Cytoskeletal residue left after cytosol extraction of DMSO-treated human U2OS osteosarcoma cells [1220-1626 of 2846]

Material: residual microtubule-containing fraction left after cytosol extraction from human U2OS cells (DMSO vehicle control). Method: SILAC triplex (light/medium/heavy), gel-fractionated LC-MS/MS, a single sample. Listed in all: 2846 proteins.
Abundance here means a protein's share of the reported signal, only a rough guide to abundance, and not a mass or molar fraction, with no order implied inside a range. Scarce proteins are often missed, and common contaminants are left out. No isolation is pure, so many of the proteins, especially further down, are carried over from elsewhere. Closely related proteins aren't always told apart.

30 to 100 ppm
- AGFG1 Arf-GAP domain and FG repeat-containing protein 1
- AIMP2 Aminoacyl tRNA synthase complex-interacting multifunctional protein 2
- ARL3 ADP-ribosylation factor-like protein 3
- ASPH Aspartyl/asparaginyl beta-hydroxylase
- BIRC5 Baculoviral IAP repeat-containing protein 5
- BRD4 Bromodomain-containing protein 4
- CAND1 Cullin-associated NEDD8-dissociated protein 1
- CDK9 Cyclin-dependent kinase 9
- CEP170 Centrosomal protein of 170 kDa
- CHORDC1 Cysteine and histidine-rich domain-containing protein 1
- CLIP1 CAP-Gly domain-containing linker protein 1
- CUX1 Homeobox protein cut-like 1
- DCTN1 Dynactin subunit 1
- DCTN2 Dynactin subunit 2
- DDAH2 Putative hydrolase DDAH2
- DDX20 Probable ATP-dependent RNA helicase DDX20
- DDX51 ATP-dependent RNA helicase DDX51
- DHCR7 7-dehydrocholesterol reductase
- EHMT1 Histone-lysine N-methyltransferase EHMT1
- EHMT2 Histone-lysine N-methyltransferase EHMT2
- EPN1 Epsin-1
- ERP29 Endoplasmic reticulum resident protein 29
- ESYT1 Extended synaptotagmin-1
- FANCI Fanconi anemia group I protein
- FLOT2 Flotillin-2
- FRG1 Protein FRG1
- G6PD Glucose-6-phosphate 1-dehydrogenase
- GOT1 Aspartate aminotransferase, cytoplasmic
- GPC4 Glypican-4
- HADHA Trifunctional enzyme subunit alpha, mitochondrial
- HTATSF1 17S U2 SnRNP complex component HTATSF1
- HYOU1 Hypoxia up-regulated protein 1
- INTS2 Integrator complex subunit 2
- JUP Junction plakoglobin
- KDELR2 ER lumen protein-retaining receptor 2
- LAMTOR1 Ragulator complex protein LAMTOR1
- LASP1 LIM and SH3 domain protein 1
- LUC7L2 Putative RNA-binding protein Luc7-like 2
- MAPRE3 Microtubule-associated protein RP/EB family member 3
- MCM7 DNA replication licensing factor MCM7
- MCU Calcium uniporter protein, mitochondrial
- MDC1 Mediator of DNA damage checkpoint protein 1
- MEPCE 7SK snRNA methylphosphate capping enzyme
- MRPL10 Large ribosomal subunit protein uL10m
- MRPL41 Large ribosomal subunit protein mL41
- MRPL43 Large ribosomal subunit protein mL43
- MRPL58 Large ribosomal subunit protein mL62
- MRPS14 Small ribosomal subunit protein uS14m
- MRPS18A Large ribosomal subunit protein mL66
- MTOR Serine/threonine-protein kinase mTOR
- MYBL2 Myb-related protein B
- NDUFS2 NADH dehydrogenase [ubiquinone] iron-sulfur protein 2, mitochondrial
- NDUFS5 NADH dehydrogenase [ubiquinone] iron-sulfur protein 5
- NLE1 Notchless protein homolog 1
- NMNAT1 Nicotinamide/nicotinic acid mononucleotide adenylyltransferase 1
- NOSIP Nitric oxide synthase-interacting protein
- OIP5 Protein Mis18-beta
- P4HA1 Prolyl 4-hydroxylase subunit alpha-1
- PARP1 Poly [ADP-ribose] polymerase 1
- PIK3C2A Phosphatidylinositol 4-phosphate 3-kinase C2 domain-containing subunit alpha
- PKP4 Plakophilin-4
- PLEKHA5 Pleckstrin homology domain-containing family A member 5
- PNP Purine nucleoside phosphorylase
- POGZ Pogo transposable element with ZNF domain
- POLR1B DNA-directed RNA polymerase I subunit RPA2
- POLRMT DNA-directed RNA polymerase, mitochondrial
- PPIL3 Peptidyl-prolyl cis-trans isomerase-like 3
- PSMC1 26S proteasome regulatory subunit 4
- PSMD4 26S proteasome non-ATPase regulatory subunit 4
- PSMD7 26S proteasome non-ATPase regulatory subunit 7
- RAB5C Ras-related protein Rab-5C
- RBM6 RNA-binding protein 6
- RBMS1 RNA-binding motif, single-stranded-interacting protein 1
- ROCK2 Rho-associated protein kinase 2
- SCAF1 Splicing factor, arginine/serine-rich 19
- SCRIB Protein scribble homolog
- SDAD1 Protein SDA1 homolog
- SEPTIN6 Septin-6
- SET/SETSIP Protein SET
- SLC25A13 Electrogenic aspartate/glutamate antiporter SLC25A13, mitochondrial
- SLX9 Ribosome biogenesis protein SLX9 homolog
- SMN1 Survival motor neuron protein
- SNRPC U1 small nuclear ribonucleoprotein C
- SPANXB1 Sperm protein associated with the nucleus on the X chromosome B1
- SPCS2 Signal peptidase complex subunit 2
- SRP19 Signal recognition particle 19 kDa protein
- SRP68 Signal recognition particle subunit SRP68
- ST13/ST13P4/ST13P5 Hsc70-interacting protein
- STRN3 Striatin-3
- TBRG4 FAST kinase domain-containing protein 4
- TFG Protein TFG
- THOC3 THO complex subunit 3
- TIMM50 Mitochondrial import inner membrane translocase subunit TIM50
- TIMM9 Mitochondrial import inner membrane translocase subunit Tim9
- TRMT61A tRNA (adenine(58)-N(1))-methyltransferase catalytic subunit TRMT61A
- TXN Thioredoxin
- UBA1 Ubiquitin-like modifier-activating enzyme 1
- USP36 Ubiquitin carboxyl-terminal hydrolase 36
- USP9X Ubiquitin carboxyl-terminal hydrolase 9X
- UTP15 U3 small nucleolar RNA-associated protein 15 homolog
- UTP25 U3 small nucleolar RNA-associated protein 25 homolog
- VPS29 Vacuolar protein sorting-associated protein 29
- WDR82 WD repeat-containing protein 82
- WTAP Pre-mRNA-splicing regulator WTAP
- XPO5 Exportin-5
- ZHX1 Zinc fingers and homeoboxes protein 1
- ZMYND8 MYND-type zinc finger-containing chromatin reader ZMYND8

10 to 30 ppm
- ACTR1A Alpha-centractin
- ADD3 Gamma-adducin
- AHDC1 Transcription factor Gibbin
- AKAP8L A-kinase anchor protein 8-like
- ALDH18A1 Delta-1-pyrroline-5-carboxylate synthase
- ALKBH5 RNA demethylase ALKBH5
- APOBEC3C DNA dC->dU-editing enzyme APOBEC-3C
- APOOL MICOS complex subunit MIC27
- ARCN1 Coatomer subunit delta
- ARHGEF2 Rho guanine nucleotide exchange factor 2
- ARID1B AT-rich interactive domain-containing protein 1B
- ARID4B AT-rich interactive domain-containing protein 4B
- ASF1A Histone chaperone ASF1A
- ATAD3A ATPase family AAA domain-containing protein 3A
- ATP5MK ATP synthase F(0) complex subunit k, mitochondrial
- BAX Apoptosis regulator BAX
- BAZ2A Bromodomain adjacent to zinc finger domain protein 2A
- BRD7 Bromodomain-containing protein 7
- BRD8 Bromodomain-containing protein 8
- C2orf49 Ashwin
- C8orf33 UPF0488 protein C8orf33
- CABIN1 Calcineurin-binding protein cabin-1
- CALM3/CALM2/CALM1 Calmodulin-3
- CAMSAP2 Calmodulin-regulated spectrin-associated protein 2
- CAPN2 Calpain-2 catalytic subunit
- CAPZA2 F-actin-capping protein subunit alpha-2
- CBR1 Carbonyl reductase [NADPH] 1
- CCDC12 Coiled-coil domain-containing protein 12
- CCNH Cyclin-H
- CD109 CD109 antigen
- CD9 CD9 antigen
- CDK5RAP3 CDK5 regulatory subunit-associated protein 3
- CEP135 Centrosomal protein of 135 kDa
- CHAF1A Chromatin assembly factor 1 subunit A
- CHD8 Chromodomain-helicase-DNA-binding protein 8
- CKAP5 Cytoskeleton-associated protein 5
- CLTA Clathrin light chain A
- CNN2 Calponin-2
- CNOT11 CCR4-NOT transcription complex subunit 11
- CNOT3 CCR4-NOT transcription complex subunit 3
- COTL1 Coactosin-like protein
- COX20 Cytochrome c oxidase assembly protein COX20, mitochondrial
- COX5B Cytochrome c oxidase subunit 5B, mitochondrial
- CPSF3 Cleavage and polyadenylation specificity factor subunit 3
- CPSF6 Cleavage and polyadenylation specificity factor subunit 6
- CRIP2 Cysteine-rich protein 2
- CSDE1 Cold shock domain-containing protein E1
- CSNK1A1 Casein kinase I isoform alpha
- CYFIP1/CYFIP2 Cytoplasmic FMR1-interacting protein 1
- DAG1 Dystroglycan 1
- DBI Acyl-CoA-binding protein
- DDX50 ATP-dependent RNA helicase DDX50
- DDX52 Probable ATP-dependent RNA helicase DDX52
- DGCR8 Microprocessor complex subunit DGCR8
- DHX36 ATP-dependent DNA/RNA helicase DHX36
- DHX57 Putative ATP-dependent RNA helicase DHX57
- DHX8 ATP-dependent RNA helicase DHX8
- DIABLO Diablo IAP-binding mitochondrial protein
- DIS3 Exosome complex exonuclease RRP44
- DSG2 Desmoglein-2
- DUT Deoxyuridine 5'-triphosphate nucleotidohydrolase, mitochondrial
- EDIL3 EGF-like repeat and discoidin I-like domain-containing protein 3
- EEF1E1 Eukaryotic translation elongation factor 1 epsilon-1
- EIF2B1 Translation initiation factor eIF2B subunit alpha
- EIF4ENIF1 Eukaryotic translation initiation factor 4E transporter
- EMC3 ER membrane protein complex subunit 3
- EMC8 ER membrane protein complex subunit 8
- EPS15L1 Epidermal growth factor receptor substrate 15-like 1
- ERBIN Erbin
- ERP44 Endoplasmic reticulum resident protein 44
- ETF1 Eukaryotic peptide chain release factor subunit 1
- FAF2 FAS-associated factor 2
- FAM193A Protein FAM193A
- FANCD2 Fanconi anemia group D2 protein
- FRYL Protein furry homolog-like
- FTH1 Ferritin heavy chain
- FTL Ferritin light chain
- GABPA GA-binding protein alpha chain
- GADD45GIP1 Large ribosomal subunit protein mL64
- GARS1 Glycine--tRNA ligase
- GCC2 GRIP and coiled-coil domain-containing protein 2
- GDI2 Rab GDP dissociation inhibitor beta
- GEMIN7 Gem-associated protein 7
- GET4 Golgi to ER traffic protein 4 homolog
- GIPC1 PDZ domain-containing protein GIPC1
- GLIPR2 Golgi-associated plant pathogenesis-related protein 1
- GNAI3 Guanine nucleotide-binding protein G(i) subunit alpha-3
- GPATCH1 G patch domain-containing protein 1
- GRB2 Growth factor receptor-bound protein 2
- GSTO1 Glutathione S-transferase omega-1
- GTF3C4 General transcription factor 3C polypeptide 4
- HDAC7 Histone deacetylase 7
- HEATR5B HEAT repeat-containing protein 5B
- HK1 Hexokinase-1
- HSD17B11 Estradiol 17-beta-dehydrogenase 11
- INTS1 Integrator complex subunit 1
- INTS4 Integrator complex subunit 4
- INTS5 Integrator complex subunit 5
- ISY1 Pre-mRNA-splicing factor ISY1 homolog
- ITGA3 Integrin alpha-3
- KANK2 KN motif and ankyrin repeat domain-containing protein 2
- KDELR1 ER lumen protein-retaining receptor 1
- KHSRP Far upstream element-binding protein 2
- KIAA1217 Sickle tail protein homolog
- KIF5C Kinesin heavy chain isoform 5C
- KNL1 Outer kinetochore KNL1 complex subunit KNL1
- KRR1 KRR1 small subunit processome component homolog
- LAMB3 Laminin subunit beta-3
- LAMP1 Lysosome-associated membrane glycoprotein 1
- LCP1 Plastin-2
- LIG1 DNA ligase 1
- LMCD1 LIM and cysteine-rich domains protein 1
- LSM14B Protein LSM14 homolog B
- LTN1 E3 ubiquitin-protein ligase listerin
- LUC7L Putative RNA-binding protein Luc7-like 1
- LYAR Cell growth-regulating nucleolar protein
- M6PR Cation-dependent mannose-6-phosphate receptor
- MAD1L1 Mitotic spindle assembly checkpoint protein MAD1
- MAD2L1 Mitotic spindle assembly checkpoint protein MAD2A
- MALSU1 Mitochondrial assembly of ribosomal large subunit protein 1
- MAP2 Microtubule-associated protein 2
- MCTS1 Malignant T-cell-amplified sequence 1
- MDH1 Malate dehydrogenase, cytoplasmic
- MED12 Mediator of RNA polymerase II transcription subunit 12
- MED20 Mediator of RNA polymerase II transcription subunit 20
- MED4 Mediator of RNA polymerase II transcription subunit 4
- MED6 Mediator of RNA polymerase II transcription subunit 6
- MED8 Mediator of RNA polymerase II transcription subunit 8
- MFF Mitochondrial fission factor
- MNAT1 CDK-activating kinase assembly factor MAT1
- MOB4 MOB-like protein phocein
- MORF4L1 Mortality factor 4-like protein 1
- MPC2 Mitochondrial pyruvate carrier 2
- MRE11 Double-strand break repair protein MRE11
- MRPL19 Large ribosomal subunit protein bL19m
- MRPL20 Large ribosomal subunit protein bL20m
- MRPL22 Large ribosomal subunit protein uL22m
- MRPL3 Large ribosomal subunit protein uL3m
- MRPL32 Large ribosomal subunit protein bL32m
- MRPL44 Large ribosomal subunit protein mL44
- MRPL45 Large ribosomal subunit protein mL45
- MRPL54 Large ribosomal subunit protein mL54
- MRPL55 Large ribosomal subunit protein mL55
- MRPL57 Large ribosomal subunit protein mL63
- MRPL9 Large ribosomal subunit protein bL9m
- MRPS10 Small ribosomal subunit protein uS10m
- MRPS16 Small ribosomal subunit protein bS16m
- MRPS5 Small ribosomal subunit protein uS5m
- MTA2 Metastasis-associated protein MTA2
- MTDH Protein LYRIC
- MTHFD1 C-1-tetrahydrofolate synthase, cytoplasmic
- MYADM Myeloid-associated differentiation marker
- MYEF2 Myelin expression factor 2
- MYO18A Unconventional myosin-XVIIIa
- MYO1D Unconventional myosin-Id
- NASP Nuclear autoantigenic sperm protein
- NCBP3 Nuclear cap-binding protein subunit 3
- NCSTN Nicastrin
- NDUFA13 NADH dehydrogenase [ubiquinone] 1 alpha subcomplex subunit 13
- NDUFA6 NADH dehydrogenase [ubiquinone] 1 alpha subcomplex subunit 6
- NDUFA7 NADH dehydrogenase [ubiquinone] 1 alpha subcomplex subunit 7
- NDUFAF3 NADH dehydrogenase [ubiquinone] 1 alpha subcomplex assembly factor 3
- NDUFS4 NADH dehydrogenase [ubiquinone] iron-sulfur protein 4, mitochondrial
- NDUFS6 NADH dehydrogenase [ubiquinone] iron-sulfur protein 6, mitochondrial
- NEFL Neurofilament light polypeptide
- NFIC Nuclear factor 1 C-type
- NKTR NK-tumor recognition protein
- NNT NAD(P) transhydrogenase, mitochondrial
- NOP9 Nucleolar protein 9
- NOVA2 RNA-binding protein Nova-2
- NPLOC4 Nuclear protein localization protein 4 homolog
- NRAS/KRAS/HRAS GTPase NRas
- NSD2 Histone-lysine N-methyltransferase NSD2
- NSUN2 RNA cytosine C(5)-methyltransferase NSUN2
- NUDT5 ADP-sugar pyrophosphatase
- P3H1 Prolyl 3-hydroxylase 1
- PACSIN3 Protein kinase C and casein kinase substrate in neurons protein 3
- PAF1 RNA polymerase II-associated factor 1 homolog
- PCID2 PCI domain-containing protein 2
- PDCL3 Phosducin-like protein 3
- PDS5B Sister chromatid cohesion protein PDS5 homolog B
- PDXK Pyridoxal kinase
- PEA15 Astrocytic phosphoprotein PEA-15
- PFDN2 Prefoldin subunit 2
- PFDN5 Prefoldin subunit 5
- PGD 6-phosphogluconate dehydrogenase, decarboxylating
- PHGDH D-3-phosphoglycerate dehydrogenase
- PHIP PH-interacting protein
- PLEKHG3 Pleckstrin homology domain-containing family G member 3
- PLS1 Plastin-1
- PNPT1 Polyribonucleotide nucleotidyltransferase 1, mitochondrial
- PODXL Podocalyxin
- POLDIP3 Polymerase delta-interacting protein 3
- POLE3 DNA polymerase epsilon subunit 3
- POLR1F DNA-directed RNA polymerase I subunit RPA43
- POLR1H DNA-directed RNA polymerase I subunit RPA12
- POLR2G DNA-directed RNA polymerase II subunit RPB7
- POLR2K DNA-directed RNA polymerases I, II, and III subunit RPABC4
- PPAN Suppressor of SWI4 1 homolog
- PPFIA1 Liprin-alpha-1
- PPP1R13L RelA-associated inhibitor
- PPP2R5E Serine/threonine-protein phosphatase 2A 56 kDa regulatory subunit epsilon isoform
- PPP6C Serine/threonine-protein phosphatase 6 catalytic subunit
- PPP6R3 Serine/threonine-protein phosphatase 6 regulatory subunit 3
- PRDX4 Peroxiredoxin-4
- PRKACA/PRKACB cAMP-dependent protein kinase catalytic subunit alpha
- PRPF38A Pre-mRNA-splicing factor 38A
- PRPF4 U4/U6 small nuclear ribonucleoprotein Prp4
- PRR11 Proline-rich protein 11
- PSMD14 26S proteasome non-ATPase regulatory subunit 14
- PSME3 Proteasome activator complex subunit 3
- PTBP2 Polypyrimidine tract-binding protein 2
- RAB10 Ras-related protein Rab-10
- RAB18 Ras-related protein Rab-18
- RALA/RALB Ras-related protein Ral-A
- RAP2B Ras-related protein Rap-2b
- RBM12 RNA-binding protein 12
- RBM34 RNA-binding protein 34
- RBM42 RNA-binding protein 42
- RBM4B RNA-binding protein 4B
- RCN2 Reticulocalbin-2
- RER1 Protein RER1
- RGPD3 RanBP2-like and GRIP domain-containing protein 3
- RIC8A Chaperone Ric-8A
- RNF20 E3 ubiquitin-protein ligase BRE1A
- RPA2 Replication protein A 32 kDa subunit
- RPP30 Ribonuclease P protein subunit p30
- RPRD2 Regulation of nuclear pre-mRNA domain-containing protein 2
- RRP15 RRP15-like protein
- RRP36 Ribosomal RNA processing protein 36 homolog
- RRP7A Ribosomal RNA-processing protein 7 homolog A
- RSU1 Ras suppressor protein 1
- RTN4 Reticulon-4
- S100A11 Protein S100-A11
- SAR1B Small COPII coat GTPase SAR1B
- SBDS Ribosome maturation protein SBDS
- SDC1 Syndecan-1
- SDC4 Syndecan-4
- SDF2L1 Stromal cell-derived factor 2-like protein 1
- SEC11A Signal peptidase complex catalytic subunit SEC11A
- SEPTIN8 Septin-8
- SERPINE1 Plasminogen activator inhibitor 1
- SETD1A Histone-lysine N-methyltransferase SETD1A
- SH3BGRL3 SH3 domain-binding glutamic acid-rich-like protein 3
- SLC25A10 Mitochondrial dicarboxylate carrier
- SLU7 Pre-mRNA-splicing factor SLU7
- SMARCA2 SWI/SNF-related matrix-associated actin-dependent regulator of chromatin subfamily A member 2
- SMARCB1 SWI/SNF-related matrix-associated actin-dependent regulator of chromatin subfamily B member 1
- SMTN Smoothelin
- SPATS2 Spermatogenesis-associated serine-rich protein 2
- SPC25 Kinetochore protein Spc25
- SPEN Msx2-interacting protein
- SRPRB Signal recognition particle receptor subunit beta
- STAM Signal transducing adapter molecule 1
- STOM Stomatin
- STRN4 Striatin-4
- STT3A Dolichyl-diphosphooligosaccharide--protein glycosyltransferase subunit STT3A
- SURF6 Surfeit locus protein 6
- SYNRG Synergin gamma
- TAF2 Transcription initiation factor TFIID subunit 2
- TAF9 Transcription initiation factor TFIID subunit 9
- TASOR Protein TASOR
- TAX1BP3 Tax1-binding protein 3
- TBCB Tubulin-folding cofactor B
- TDRD9 ATP-dependent RNA helicase TDRD9
- TEAD1 Transcriptional enhancer factor TEF-1
- TFRC Transferrin receptor protein 1
- TIMM23 Mitochondrial import inner membrane translocase subunit Tim23
- TIMP3 Metalloproteinase inhibitor 3
- TMA16 Translation machinery-associated protein 16
- TMED4 Transmembrane emp24 domain-containing protein 4
- TMEM126A Transmembrane protein 126A
- TMPO Lamina-associated polypeptide 2, isoform alpha
- TOE1 Target of EGR1 protein 1
- TOLLIP Toll-interacting protein
- TOMM6 Mitochondrial import receptor subunit TOM6 homolog
- TOP2A DNA topoisomerase 2-alpha
- TRIP6 Thyroid receptor-interacting protein 6
- TSPO Translocator protein
- TWF2 Twinfilin-2
- TXNDC12 Thioredoxin domain-containing protein 12
- TXNRD1 Thioredoxin reductase 1, cytoplasmic
- UBE2N Ubiquitin-conjugating enzyme E2 N
- UBE2V1/UBE2V2 Ubiquitin-conjugating enzyme E2 variant 1
- UBR5 E3 ubiquitin-protein ligase UBR5
- UFL1 E3 UFM1-protein ligase 1
- UQCR10 Cytochrome b-c1 complex subunit 9
- UQCRQ Cytochrome b-c1 complex subunit 8
- UTP18 U3 small nucleolar RNA-associated protein 18 homolog
- UTP3 Something about silencing protein 10
- UTP4 U3 small nucleolar RNA-associated protein 4 homolog
- VPS13B Intermembrane lipid transfer protein VPS13B
- WDR36 WD repeat-containing protein 36
- XAB2 Pre-mRNA-splicing factor SYF1
- YTHDF2 YTH domain-containing family protein 2
- ZC3H13 Zinc finger CCCH domain-containing protein 13
- ZC3HAV1 Zinc finger CCCH-type antiviral protein 1
- ZC3HC1 Zinc finger C3HC-type protein 1
- ZHX3 Zinc fingers and homeoboxes protein 3
- ZNF346 Zinc finger protein 346